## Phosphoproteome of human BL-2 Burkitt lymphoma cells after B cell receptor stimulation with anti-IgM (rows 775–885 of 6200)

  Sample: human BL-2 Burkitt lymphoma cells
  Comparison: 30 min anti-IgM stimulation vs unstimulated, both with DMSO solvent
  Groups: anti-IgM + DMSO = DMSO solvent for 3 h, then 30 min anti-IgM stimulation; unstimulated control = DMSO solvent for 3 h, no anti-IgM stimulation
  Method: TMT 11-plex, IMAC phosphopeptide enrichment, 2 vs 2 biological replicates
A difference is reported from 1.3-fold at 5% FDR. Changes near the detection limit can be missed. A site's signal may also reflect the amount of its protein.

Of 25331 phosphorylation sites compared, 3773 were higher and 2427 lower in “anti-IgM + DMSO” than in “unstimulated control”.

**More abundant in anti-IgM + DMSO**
gene	residue	accession	factor	q
CCT2	S260	P78371	3x	0.002
IVNS1ABP	S271	Q9Y6Y0	3x	0.001
SYK	T283	P43405	3x	0.0002
PAG1	S296	Q9NWQ8	3x	0.003
RNF216	S719	Q9NWF9	3x	0.002
NOSIP	S36	Q9Y314	3x	0.0002
EHBP1	S759	Q8NDI1	3x	0.0002
HSPH1	T503	Q92598	3x	0.0005
FAM91A1	S674	Q658Y4	3x	0.001
BTRC	S127	Q9Y297	3x	0.0002
LATS2	T1026	Q9NRM7	3x	0.002
GBF1	S1785	Q92538	3x	0.0004
SSR1	S281	P43307	3x	0.004
RBM5	S37	P52756	3x	0.0003
EIF5B	Y446	O60841	3x	0.002
RIF1	S1613	Q5UIP0	2.9x	0.0003
TRIM33	S1119	Q9UPN9	2.9x	0.0002
MARCKS	S118	P29966	2.9x	0.0001
FBH1	S131	Q8NFZ0	2.9x	0.002
EXOC4	S32	Q96A65	2.9x	0.001
DENND4C	S1225	Q5VZ89	2.9x	0.0003
PIK3AP1	S785	Q6ZUJ8	2.9x	0.002
DOCK7	S888	Q96N67	2.9x	0.0008
SERF2	S21	P84101	2.9x	0.004
PICALM	S303	Q13492	2.9x	0.001
TASOR	S694	Q9UK61	2.9x	0.003
MAP4K5	Y31	Q9Y4K4	2.9x	0.0001
YTHDC2	S1201	Q9H6S0	2.9x	0.0009
PHF20L1	S435	A8MW92	2.9x	0.002
RBBP8	S539	Q99708	2.9x	0.003
ERF	S21	P50548	2.9x	0.0001
AP2A1	S626	O95782	2.9x	0.0002
AGFG2	S216	O95081	2.9x	0.0009
SH3KBP1	S447	Q96B97	2.9x	0.001
SH3KBP1	S159	Q96B97	2.9x	0.0005
PARP4	T333	Q9UKK3	2.9x	0.0001
BCL2L11	S77	O43521	2.9x	0.003
VAMP2	S61	P63027	2.9x	0.0002
MAP2K5	S149	Q13163	2.9x	0.0004
NBEA	S1321	Q8NFP9	2.9x	0.0004
PRKCD	Y334	Q05655	2.9x	0.0001
CDC37	Y278	Q16543	2.9x	0.003
PIK3AP1	Y570	Q6ZUJ8	2.9x	0.0004
AFDN	S1721	P55196	2.9x	0.0001
CPSF7	S197	Q8N684	2.9x	0.0004
SMAD5	S79	Q99717	2.9x	0.0004
PAWR	Y177	Q96IZ0	2.9x	0.001
DGKZ	S258	Q13574	2.9x	0.003
SAMD9	Y1175	Q5K651	2.9x	0.0005
SH3BP1	T700	Q9Y3L3	2.9x	0.001
XPO5	S416	Q9HAV4	2.9x	0.001
YBX1	S102	P67809	2.9x	0.0001
ABI1	S222	Q8IZP0	2.9x	0.0003
PINX1	S112	Q96BK5	2.9x	0.0003
MRTFB	S66	Q9ULH7	2.9x	0.0002
ERF	T3	P50548	2.9x	0.0008

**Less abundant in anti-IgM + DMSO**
gene name	site	accession	factor	q
TPX2	T369	Q9ULW0	2.5x	0.0002
REPIN1	S426	Q9BWE0	2.5x	0.0009
ZCCHC7	S65	Q8N3Z6	2.5x	0.002
CKAP2	S614	Q8WWK9	2.5x	0.0008
TOP2A	S1449	P11388	2.5x	0.0002
ENAH	T489	Q8N8S7	2.5x	0.001
SH3KBP1	T254	Q96B97	2.5x	0.001
ASPM	T647	Q8IZT6	2.5x	0.002
SRBD1	S964	Q8N5C6	2.5x	0.006
USP1	S327	O94782	2.5x	0.001
MAST3	S728	O60307	2.5x	0.001
XRCC1	S241	P18887	2.5x	0.0001
ARID1B	T1107	Q8NFD5	2.4x	0.001
MYBL2	T487	P10244	2.4x	0.0006
ARL6IP6	S65	Q8N6S5	2.4x	0.0003
SYNE1	S6230	Q8NF91	2.4x	0.002
ARAF	S274	P10398	2.4x	0.0001
ARHGAP24	S369	Q8N264	2.4x	0.0007
RECQL	S634	P46063	2.4x	0.0004
BUB1B	S435	O60566	2.4x	0.002
HEMGN	S113	Q9BXL5	2.4x	0.0005
DYNC2I1	S79	Q8WVS4	2.4x	0.0007
MORC2	T733	Q9Y6X9	2.4x	0.0003
MKI67	T2089	P46013	2.4x	0.0008
ARFGAP2	S433	Q8N6H7	2.4x	0.002
HIVEP3	S495	Q5T1R4	2.4x	0.001
WAPL	S190	Q7Z5K2	2.4x	0.001
RBM27	T796	Q9P2N5	2.4x	0.003
NUP153	T699	P49790	2.4x	0.001
TASOR	T819	Q9UK61	2.4x	0.0009
MCM4	S120	P33991	2.4x	0.0002
ZNF787	S173	Q6DD87	2.4x	0.0007
PCM1	T79	Q15154	2.4x	0.001
TEPSIN	S455	Q96N21	2.4x	0.0007
RPRD2	T517	Q5VT52	2.4x	0.001
RRBP1	T235	Q9P2E9	2.4x	0.0007
NPM1	S254	P06748	2.4x	0.0001
EMD	S110	P50402	2.4x	0.002
ARL6IP6	S60	Q8N6S5	2.4x	0.0007
ZNF580	S103	Q9UK33	2.4x	0.004
TMPO	S354	P42167	2.4x	0.002
MBD2	S181	Q9UBB5	2.4x	0.0003
WEE1	T187	P30291	2.4x	0.001
RIPOR1	S171	Q6ZS17	2.4x	0.002
NOPCHAP1	S48	Q8N5I9	2.4x	0.0008
MAML1	S529	Q92585	2.4x	0.0004
EHMT1	S435	Q9H9B1	2.4x	0.0004
SKA3	S283	Q8IX90	2.4x	0.0009
INPP5D	S1147	Q92835	2.4x	0.003
CDK5RAP2	T1001	Q96SN8	2.4x	0.001
RAPGEF1	S371	Q13905	2.4x	0.0003
UFL1	S411	O94874	2.4x	0.002
PDLIM1	T128	O00151	2.4x	0.002
AHCTF1	S2120	Q8WYP5	2.4x	0.001
CTDSPL2	S50	Q05D32	2.4x	0.009